## pprA – Alginate biosynthesis protein PprA in Pseudomonas putida

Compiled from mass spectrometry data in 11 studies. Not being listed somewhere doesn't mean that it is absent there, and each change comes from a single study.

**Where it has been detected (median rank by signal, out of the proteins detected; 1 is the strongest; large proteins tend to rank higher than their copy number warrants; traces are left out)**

- cultured cells; no. 860 of 1900 (10 studies, middle half 560 to 1100)

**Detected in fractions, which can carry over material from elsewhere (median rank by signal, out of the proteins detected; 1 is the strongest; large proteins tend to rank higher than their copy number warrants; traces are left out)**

- cultured cells, membranes; no. 260 of 2400 (1 study)

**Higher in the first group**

- acetate vs glucose as carbon source, in Pseudomonas putida KT2440 wild-type strain cultures: 3.9x (n=3)
- 24 h vs 8 h in deepwell plates, in Pseudomonas putida KT2440 engineered strain 2595: 1.9x (n=3)
- 48 h vs 8 h in deepwell plates, in Pseudomonas putida KT2440 engineered strain 2595: 1.9x (n=3)
- 48 h vs 8 h in tubes, in Pseudomonas putida KT2440 engineered strain 2595: 2.1x (n=3)

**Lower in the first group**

- 2-aminoethylphosphonate as sole phosphorus source vs low phosphate, in membrane-enriched fraction of cultured Pseudomonas putida BIRD-1 ΔaepXVW mutant cells: 3.6x (n=3)
- L-malate added to D-alanine vs D-alanine alone, in engineered Pseudomonas putida KT2440 strain grown in M9 minimal medium: 2x (n=3)
- CRISPRi of PP_0226, PP_2339, PP_3365 vs control strain, in Pseudomonas putida KT2440 cultures: 1.7x (n=3)